**Oryza sativa Os02g0805200 – Proliferating cell nuclear antigen**

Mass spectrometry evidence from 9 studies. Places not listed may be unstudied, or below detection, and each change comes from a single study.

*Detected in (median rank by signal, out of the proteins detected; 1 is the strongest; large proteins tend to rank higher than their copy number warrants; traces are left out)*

- shoot (Oryza sativa with Rhizoctonia solani); #400 of 4300 (1 study)
- shoot; #430 of 4300 (1 study)
- cultured cells; #290 of 1900 (1 study)
- seedling; #790 of 4200 (1 study)
- leaf; #1100 of 6800 (6 studies, 780 to 2400)
- leaf (Oryza sativa with Magnaporthe oryzae); #1600 of 2300 (1 study)
- seed; #3400 of 6000 (1 study)

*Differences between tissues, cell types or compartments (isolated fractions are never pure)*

- Oryza sativa; seed vs leaf: 1.9-fold lower (n=3)